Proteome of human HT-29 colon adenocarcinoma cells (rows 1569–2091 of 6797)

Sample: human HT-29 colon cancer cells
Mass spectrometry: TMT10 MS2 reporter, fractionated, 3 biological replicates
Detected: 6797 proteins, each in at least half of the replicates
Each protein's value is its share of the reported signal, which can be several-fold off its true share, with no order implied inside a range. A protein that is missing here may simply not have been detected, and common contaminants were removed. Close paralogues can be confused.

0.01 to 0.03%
ABCF3 [Q9NUQ8]
ACAP2 [Q15057]
ACAT1 [P24752]
ACOT7 [O00154]
ACSL1 [P33121]
ACSL4 [O60488]
ACTC1 [P68032]
ACY1 [Q03154]
ADAM17 [P78536]
ADAM9 [Q13443]
ADD1 [P35611]
ADD3 [Q9UEY8]
ADH5 [P11766]
AGFG1 [P52594]
AGO2 [Q9UKV8]
AIP [O00170]
AKAP8L [Q9ULX6]
AKR1A1 [P14550]
ALDH2 [P05091]
ALDH3A1 [P30838]
ANK3 [Q12955]
ANKRD11 [Q6UB99]
ANKS1A [Q92625]
AP1G1 [O43747]
AP1M2 [Q9Y6Q5]
AP3D1 [O14617]
APEX1 [P27695]
APLP2 [Q06481]
APMAP [Q9HDC9]
ARHGAP5 [Q13017]
ARID2 [Q68CP9]
ARL3 [P36405]
ARPIN [Q7Z6K5]
ASAP2 [O43150]
ATAD3A [Q9NVI7]
ATL2 [Q8NHH9]
ATP1B1 [P05026]
ATP5F1C [P36542]
ATP5IF1 [Q9UII2]
ATP5PB [P24539]
ATP5PO [P48047]
ATP6V0A1 [Q93050]
ATP6V0D1 [P61421]
ATP6V1C1 [P21283]
ATPAF1 [Q5TC12]
ATXN10 [Q9UBB4]
BANF1 [O75531]
BCAP29 [Q9UHQ4]
BCAR1 [P56945]
BCAS2 [O75934]
BICD2 [Q8TD16]
BIN1 [O00499]
BLM [P54132]
BNIP1 [Q12981]
BPNT1 [O95861]
BRD4 [O60885]
BRIX1 [Q8TDN6]
BYSL [Q13895]
C1QBP [Q07021]
CALCOCO2 [Q13137]
CAMK2G [Q13555]
CAMSAP3 [Q9P1Y5]
CARS2 [Q9HA77]
CASKIN2 [Q8WXE0]
CC2D1A [Q6P1N0]
CCDC186 [Q7Z3E2]
CCDC86 [Q9H6F5]
CCDC9 [Q9Y3X0]
CCDC93 [Q567U6]
CD46 [P15529]
CDC40 [O60508]
CDC42BPA [Q5VT25]
CDV3 [Q9UKY7]
CEBPZ [Q03701]
CEP55 [Q53EZ4]
CHAF1A [Q13111]
CHD7 [Q9P2D1]
CHD8 [Q9HCK8]
CHMP1B [Q7LBR1]
CHMP2B [Q9UQN3]
CHORDC1 [Q9UHD1]
CLDN3 [O15551]
CLTA [P09496]
CLTB [P09497]
CMAS [Q8NFW8]
CMTR1 [Q8N1G2]
CNBP [P62633]
CNPY3 [Q9BT09]
COA7 [Q96BR5]
COG2 [Q14746]
COG6 [Q9Y2V7]
COIL [P38432]
COPG2 [Q9UBF2]
COPS2 [P61201]
COPZ1 [P61923]
COX6C [P09669]
CPSF3 [Q9UKF6]
CRKL [P46109]
CROCC [Q5TZA2]
CSK [P41240]
CSTF2 [P33240]
CSTF2T [Q9H0L4]
CWC15 [Q9P013]
CWF19L1 [Q69YN2]
CWF19L2 [Q2TBE0]
DAZAP1 [Q96EP5]
DCAF1 [Q9Y4B6]
DDI2 [Q5TDH0]
DDOST [P39656]
DDX20 [Q9UHI6]
DDX39A [O00148]
DDX41 [Q9UJV9]
DDX50 [Q9BQ39]
DDX52 [Q9Y2R4]
DDX56 [Q9NY93]
DDX6 [P26196]
DENR [O43583]
DFFA [O00273]
DGKH [Q86XP1]
DHCR7 [Q9UBM7]
DHX37 [Q8IY37]
DHX8 [Q14562]
DLAT [P10515]
DLGAP4 [Q9Y2H0]
DNAJA3 [Q96EY1]
DNAJB11 [Q9UBS4]
DNAJB12 [Q9NXW2]
DNAJC10 [Q8IXB1]
DNAJC11 [Q9NVH1]
DNAJC13 [O75165]
DNPEP [Q9ULA0]
DYNC1I2 [Q13409]
ECE1 [P42892]
ECI1 [P42126]
EEF1A2 [Q05639]
EFNB1 [P98172]
EIF2AK2 [P19525]
EIF4A3 [P38919]
EIF4ENIF1 [Q9NRA8]
EIPR1 [Q53HC9]
ELAVL1 [Q15717]
ELOB [Q15370]
EMC1 [Q8N766]
EMC2 [Q15006]
EMD [P50402]
EMG1 [Q92979]
EPB41 [P11171]
EPS15 [P42566]
EPS8L3 [Q8TE67]
ERCC2 [P18074]
ERGIC3 [Q9Y282]
ESD [P10768]
ESRP2 [Q9H6T0]
ESYT2 [A0FGR8]
EXOC3 [O60645]
EXOC5 [O00471]
EXOSC9 [Q06265]
FAF2 [Q96CS3]
FAM118B [J3KP39]
FAM3C [Q92520]
FAM98B [Q52LJ0]
FANCI [Q9NVI1]
FDPS [P14324]
FIS1 [Q9Y3D6]
FKBP10 [Q96AY3]
FKBP1A [P62942]
FKBP3 [Q00688]
FNBP1L [Q5T0N5]
FNBP4 [Q8N3X1]
FNDC3A [Q9Y2H6]
FXR1 [P51114]
FYCO1 [Q9BQS8]
GALE [Q14376]
GALNT14 [Q96FL9]
GATB [O75879]
GBF1 [Q92538]
GCC1 [Q96CN9]
GCLM [P48507]
GCNT3 [O95395]
GDA [Q9Y2T3]
GOLGA5 [Q8TBA6]
GOSR1 [E9PCW1]
GPATCH1 [Q9BRR8]
GPS1 [Q13098]
GPX4 [P36969]
GRK2 [P25098]
GSTO1 [P78417]
GTF2H1 [P32780]
GTF3C4 [Q9UKN8]
GTF3C5 [Q9Y5Q8]
HADH [Q16836]
HAT1 [O14929]
HAUS6 [Q7Z4H7]
HDAC1 [Q13547]
HKDC1 [Q2TB90]
HMCES [Q96FZ2]
HMGCL [P35914]
HMMR [O75330]
HNMT [P50135]
HNRNPA0 [Q13151]
HNRNPH3 [P31942]
HPRT1 [P00492]
HSD17B12 [Q53GQ0]
HSPE1 [P61604]
HTT [P42858]
IGBP1 [P78318]
INO80 [Q9ULG1]
INTS1 [Q8N201]
IPO4 [Q8TEX9]
IREB2 [P48200]
IRF2BP1 [Q8IU81]
ISY1 [Q9ULR0]
ITSN1 [Q15811]
ITSN2 [Q9NZM3]
KDM2A [Q9Y2K7]
KIAA1217 [Q5T5P2]
KIF13A [Q9H1H9]
KIFC1 [Q9BW19]
KLC2 [Q9H0B6]
KNOP1 [Q1ED39]
KPNA3 [O00505]
KRR1 [Q13601]
LEMD3 [Q9Y2U8]
LIMS1 [P48059]
LLGL1 [Q15334]
LMAN2 [Q12907]
LNPK [Q9C0E8]
LSG1 [Q9H089]
LSM14A [Q8ND56]
LSS [P48449]
M0QYT0 RRM domain-containing protein
MACROH2A1 [O75367]
MAGOH [P61326]
MAP2K1 [Q02750]
MAP2K3 [P46734]
MAP7D1 [Q3KQU3]
MAPK13 [O15264]
MED1 [Q15648]
MED17 [Q9NVC6]
MED8 [Q96G25]
MET [P08581]
METAP1 [P53582]
METAP2 [P50579]
MFAP1 [P55081]
MICAL2 [O94851]
MICALL2 [Q8IY33]
MMUT [P22033]
MOV10 [Q9HCE1]
MPST [P25325]
MRPL11 [Q9Y3B7]
MRPL24 [Q96A35]
MRPL3 [P09001]
MRPL39 [Q9NYK5]
MRPL45 [Q9BRJ2]
MRPS22 [P82650]
MRPS25 [P82663]
MRPS27 [Q92552]
MRPS9 [P82933]
MTMR1 [Q13613]
MTR [Q99707]
MYG1 [Q9HB07]
MYL12A/MYL12B [P19105]
MYO10 [Q9HD67]
NAA10 [P41227]
NBEAL2 [Q6ZNJ1]
NCAPD3 [P42695]
NCAPG [Q9BPX3]
NCBP2 [P52298]
NCBP3 [Q53F19]
NCOR1 [O75376]
NDUFA10 [O95299]
NECTIN2 [Q92692]
NELFB [Q8WX92]
NEMF [O60524]
NFKB1 [P19838]
NFKB2 [Q00653]
NFS1 [Q9Y697]
NHLRC2 [Q8NBF2]
NIF3L1 [Q9GZT8]
NOP16 [Q9Y3C1]
NPTN [Q9Y639]
NR2F6 [P10588]
NRDC [O43847]
NSRP1 [Q9H0G5]
NT5DC1 [Q5TFE4]
NUDCD3 [Q8IVD9]
NUDT5 [Q9UKK9]
NUDT9 [Q9BW91]
NUF2 [Q9BZD4]
NUP133 [Q8WUM0]
NUP155 [O75694]
NUP160 [Q12769]
OBI1 [Q5W0B1]
OGFR [Q9NZT2]
ORC2 [Q13416]
PAK1 [Q13153]
PAPOLA [P51003]
PAPSS1 [O43252]
PATL1 [Q86TB9]
PCF11 [O94913]
PCK2 [Q16822]
PDCD10 [Q9BUL8]
PDHA1 [P08559]
PDHX [O00330]
PFDN1 [O60925]
PGM1 [P36871]
PGM3 [O95394]
PGP [A6NDG6]
PHIP [Q8WWQ0]
PIBF1 [Q8WXW3]
PIN4 [Q9Y237]
PIP4K2C [Q8TBX8]
PITHD1 [Q9GZP4]
PKP4 [Q99569]
PLEKHA6 [Q9Y2H5]
PMVK [Q15126]
POLD2 [P49005]
POLD3 [Q15054]
POLE [Q07864]
POLE3 [Q9NRF9]
POLR1A [O95602]
POLR1B [Q9H9Y6]
POLR3A [O14802]
POMP [Q9Y244]
PPAT [Q06203]
PPFIBP1 [Q86W92]
PPIF [P30405]
PPP2CA [P67775]
PPP4R2 [Q9NY27]
PPP6C [O00743]
PPWD1 [Q96BP3]
PQBP1 [O60828]
PRDX2 [P32119]
PRKAR1A [P10644]
PRPS1 [P60891]
PSMA2 [P25787]
PSMA4 [P25789]
PSMD4 [P55036]
PSMD5 [Q16401]
PTGES2 [Q9H7Z7]
PTGFRN [Q9P2B2]
PTPN12 [Q05209]
PTPN2 [P17706]
PTPN6 [P29350]
PVR [P15151]
PWP1 [Q13610]
PYCR1 [P32322]
PYM1 [Q9BRP8]
QNG1 [Q5T6V5]
QSOX2 [Q6ZRP7]
RAB1B [Q9H0U4]
RAB2A [P61019]
RAB3GAP1 [Q15042]
RAB3GAP2 [Q9H2M9]
RAB8A [P61006]
RABGGTA [Q92696]
RAD21 [O60216]
RAD23B [P54727]
RASA3 [Q14644]
RAVER1 [Q8IY67]
RB1CC1 [Q8TDY2]
RBM17 [Q96I25]
RBM19 [Q9Y4C8]
RBM7 [Q9Y580]
RBM8A [Q9Y5S9]
RCN2 [Q14257]
RELA [Q04206]
REXO4 [Q9GZR2]
RHEB [Q15382]
RHOC [P08134]
RHOG [P84095]
RHPN2/RHPN2P1 [Q8IUC4]
RNF214 [Q8ND24]
RO60 [P10155]
RP2 [O75695]
RPL27 [P61353]
RPL27A [P46776]
RPLP0/RPLP0P6 [P05388]
RPN2 [P04844]
RPS14 [P62263]
RPS15 [P62841]
RPS23 [P62266]
RPS24 [P62847]
RPS25 [P62851]
RPSA [P08865]
RREB1 [Q92766]
RRM2 [P31350]
RTRAF [Q9Y224]
RXRB [P28702]
S100A6 [P06703]
SACM1L [Q9NTJ5]
SCAF4 [O95104]
SCAF8 [Q9UPN6]
SCAMP3 [O14828]
SCARB2 [Q14108]
SCYL2 [Q6P3W7]
SDAD1 [Q9NVU7]
SDCBP [O00560]
SDE2 [Q6IQ49]
SDHB [P21912]
SEC13 [P55735]
SEC22B [O75396]
SEC24C [P53992]
SEC24D [O94855]
SEC62 [Q99442]
SEC63 [Q9UGP8]
SELENBP1 [Q13228]
SET/SETSIP [Q01105]
SF3A3 [Q12874]
SH3BP1/BARGIN [Q9Y3L3]
SH3GLB1 [Q9Y371]
SIPA1L3 [O60292]
SKIC8 [Q9GZS3]
SKP1 [P63208]
SLC2A1 [P11166]
SLC38A10 [Q9HBR0]
SLC3A2 [P08195]
SLIRP [Q9GZT3]
SMAD3 [P84022]
SMARCA2 [P51531]
SMARCE1 [Q969G3]
SMC5 [Q8IY18]
SMC6 [Q96SB8]
SMPD4 [Q9NXE4]
SNF8 [Q96H20]
SNRNP40 [Q96DI7]
SNRPA [P09012]
SNX1 [Q13596]
SORL1 [Q92673]
SP1 [P08047]
SPAG1 [Q07617]
SPAG5 [Q96R06]
SPOUT1 [Q5T280]
SRCAP [Q6ZRS2]
SRP9 [P49458]
SRPK1 [Q96SB4]
SRSF11 [Q05519]
SRSF2 [Q01130]
SRSF4 [Q08170]
SRSF7 [Q16629]
ST13/ST13P5 [P50502]
ST3GAL1 [Q11201]
STAG2 [Q8N3U4]
STAMBP [O95630]
STK39 [Q9UEW8]
STXBP3 [O00186]
SUCLG1 [P53597]
SUGP2 [Q8IX01]
SULT2B1 [O00204]
SUZ12 [Q15022]
SYK [P43405]
TACC1 [O75410]
TADA3 [O75528]
TAOK1 [Q7L7X3]
TASOR [Q9UK61]
TBK1 [Q9UHD2]
TBRG4 [Q969Z0]
TFG [Q92734]
TIMM50 [Q3ZCQ8]
TK1 [P04183]
TMA7 [Q9Y2S6]
TNPO3 [Q9Y5L0]
TNS3 [Q68CZ2]
TOLLIP [Q9H0E2]
TRAF2 [Q12933]
TRIM16 [O95361]
TRIM33 [Q9UPN9]
TRIOBP [Q9H2D6]
TRIP10 [W4VSQ9]
TRIR [Q9BQ61]
TRMT2A [Q8IZ69]
TRRAP [Q9Y4A5]
TSN [Q15631]
TSPAN8 [P19075]
TST [Q16762]
TTC27 [Q6P3X3]
TTC4 [O95801]
TTK [P33981]
TUBB [P07437]
TUBGCP2 [Q9BSJ2]
TUT7 [Q5VYS8]
TXNDC12 [O95881]
TXNL1 [O43396]
UBE2N/UBE2NL [P61088]
UBE2Z [Q9H832]
UBXN1 [Q04323]
UCK2 [Q9BZX2]
UQCRC1 [P31930]
USP10 [Q14694]
USP15 [Q9Y4E8]
USP24 [Q9UPU5]
UTP15 [Q8TED0]
UTP18 [Q9Y5J1]
UTP6 [Q9NYH9]
VAC14 [Q08AM6]
VAV2 [P52735]
VCPIP1 [Q96JH7]
VDAC1 [P21796]
VPS33B [Q9H267]
VPS4B [O75351]
VSIG10L [Q86VR7]
WASHC5 [Q12768]
WDR12 [Q9GZL7]
WDR3 [Q9UNX4]
WDR33 [Q9C0J8]
WDR46 [O15213]
WRNIP1 [Q96S55]
WTAP [Q15007]
XIAP [P98170]
XPO4 [Q9C0E2]
XRN1 [Q8IZH2]
YKT6 [O15498]
YY1 [P25490]
ZC3H4 [Q9UPT8]
ZCCHC8 [Q6NZY4]
ZMPSTE24 [O75844]
ZMYM3 [Q14202]
ZNF106 [Q9H2Y7]
ZNF217 [O75362]
ZNF326 [Q5BKZ1]
ZNF609 [O15014]
ZRANB2 [O95218]
ZYX [Q15942]